Fumarylacetoacetase (Faa) in Drosophila melanogaster

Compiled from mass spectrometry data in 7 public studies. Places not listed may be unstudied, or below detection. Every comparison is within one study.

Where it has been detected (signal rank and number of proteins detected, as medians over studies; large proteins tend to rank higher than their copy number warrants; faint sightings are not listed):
• head | rank 1700 of 5300 (3 studies, 1500 to 1800)
• prepupa | rank 2300 of 6900 (1 study)
• whole body | rank 2100 of 4900 (2 studies, 2000 to 2200)

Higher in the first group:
• POLγ exonuclease-deficient mtDNA mutator vs tamas wild-type control [fat body of third instar Drosophila melanogaster larvae]: 5.8x (n=4)

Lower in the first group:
• Lsp2 RNAi vs lacZ RNAi control [adult female Drosophila melanogaster at day 4]: 1.9x (n=6)

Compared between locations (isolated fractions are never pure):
• jump muscle vs flight muscle [Drosophila melanogaster]: 1.4x higher (n=2)